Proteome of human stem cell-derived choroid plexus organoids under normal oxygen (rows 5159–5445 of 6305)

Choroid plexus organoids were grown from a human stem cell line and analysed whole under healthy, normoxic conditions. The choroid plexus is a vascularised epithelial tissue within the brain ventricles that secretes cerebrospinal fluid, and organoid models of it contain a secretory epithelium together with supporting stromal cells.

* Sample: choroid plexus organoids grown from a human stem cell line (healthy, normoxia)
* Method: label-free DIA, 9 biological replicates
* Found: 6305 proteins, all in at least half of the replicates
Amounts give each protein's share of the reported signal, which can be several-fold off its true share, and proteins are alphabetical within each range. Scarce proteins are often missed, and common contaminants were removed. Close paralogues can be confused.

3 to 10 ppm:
* ABHD12
* ABL1
* ACTG1
* ADCY9
* ADH6
* AFAP1
* AFF4
* AHDC1
* AJUBA
* AKAP1
* ANGEL2
* ANKS1A
* AP1S2
* APOBR
* APPL2
* ARAF
* ARHGEF11
* ARHGEF17
* ARHGEF5
* ARSL
* ATG4B
* ATG5
* ATP5PF
* ATP6AP2
* B4GALT4
* BCKDK
* BCL9L
* BCR
* BIN3
* BPTF
* BYSL
* C1orf50
* C2orf69
* C5orf24
* CAAP1
* CAMSAP2
* CAMSAP3
* CAP2
* CAVIN2
* CCDC8
* CD82
* CDCP1
* CDK16
* CDK7
* CDKN1A
* CHD1
* CHD2
* CHST3
* CIZ1
* CLCC1
* CLK2
* CLSTN2
* COG7
* COG8
* COMMD7
* CRTC1
* CRYBG2
* CSAD
* DDX56
* DHRS1
* DIP2C
* DKK1
* DMD
* DMTN
* DNAJC19
* DOCK1
* DTX3
* DXO
* DYNLT3
* EEFSEC
* EHD3
* EIF1AD
* ELAVL4/ELAVL2/ELAVL3
* ELF1
* ELF2
* ELF3
* ELP5
* ERCC2
* ESRP2
* EXD2
* EXOC8
* FAM169A
* FBXO38
* FBXO7
* FGF2
* FOLR2
* FRMD8
* GAB1
* GABPB1
* GALNT6
* GATA6
* GATAD2A
* GATC
* GBA2
* GDAP2
* GFOD2
* GGT7
* GLMN
* GPR107
* GSK3A
* GTF2H2/GTF2H2C
* GTF3C5
* HMGN3
* HSDL1
* IFT122
* IFT140
* IL18
* ITPKB
* KANK1
* KAT8
* KCTD1
* KCTD3
* KDM1B
* KLHDC7B
* KSR1
* LCLAT1
* LDHD
* LMAN2L
* LMBRD1
* LMOD1
* LPIN3
* LRIG1
* MALT1
* MAN1B1
* MAP6
* MAPK7
* MAZ
* MBLAC1
* MBLAC2
* MCM3AP
* MED1
* MED8
* MIB1
* MICU1
* MIDEAS
* MLLT1
* MPHOSPH6
* MRPL34
* MRPL51
* MRPS6
* MSL1
* MTMR12
* N4BP1
* NAF1
* NANP
* NBAS
* NCDN
* NDEL1
* NDUFAF3
* NDUFS5
* NGDN
* NHERF2
* NKAP
* NLGN2
* NMD3
* NOL8
* NOL9
* NOP14
* NRBP2
* NSD3
* NUDT10/NUDT11
* NUDT12
* NUP210
* OTULIN
* OVCA2
* OXNAD1
* PACS2
* PAFAH2
* PALD1
* PATJ
* PCDHB2
* PCSK1N
* PGPEP1
* PHC2
* PI4KA
* PIEZO1
* PIGS
* PIK3R4
* PIKFYVE
* PIPOX
* PLBD1
* PLCB2
* PLEKHA7
* PLSCR1
* PNPLA6
* POLR3D
* PPP6R1
* PSD3
* PSMG4
* PSTPIP2
* PXK
* RAB27A
* RAB2B
* RAB31
* RANGRF
* RBM19
* RFC2
* RFTN1
* RGS3
* RICTOR
* RIPOR1
* RLIG1
* RNASE4
* RNF220
* RNGTT
* ROR2
* RPAP1
* RPF1
* RPL26L1
* RPP25L
* RRM2
* RRP8
* RXRB
* SAMD1
* SAMD4B
* SEMA3F
* SEMA5A
* SEMA7A
* SERPINA5
* SESN3
* SETD1A
* SHKBP1
* SIDT2
* SLBP
* SLC29A1
* SLC6A8
* SMAP
* SMIM24
* SNTA1
* SNTB1
* SPINT2
* SPON2
* SPTLC2
* STAG2
* STK38
* SUZ12
* TAB2
* TANC1
* TAOK2
* TBC1D17
* TCHH
* TEX264
* TGOLN2
* THSD4
* TLK2
* TM9SF1
* TMA7
* TMED4/TMED9
* TMEM11
* TMEM63B
* TNFRSF10B
* TNIK
* TNPO3
* TP53BP2
* TP63
* TRIM11
* TRIM33
* TRIP12
* TRMT2A
* TSPAN18
* TTC19
* TUB
* TUBA8
* TUBGCP2
* UBE2A
* UBE2D2
* UBL7
* UBTD2
* UHRF2
* UPF2
* USF2
* USP16
* VPS41
* WAC
* WAPL
* WBP4
* WLS
* ZBTB8OS
* ZFTRAF1
* ZGPAT
* ZNF318
* ZNF330
* ZNF516
* ZNF592
* ZNF608
* ZRSR2
* ZW10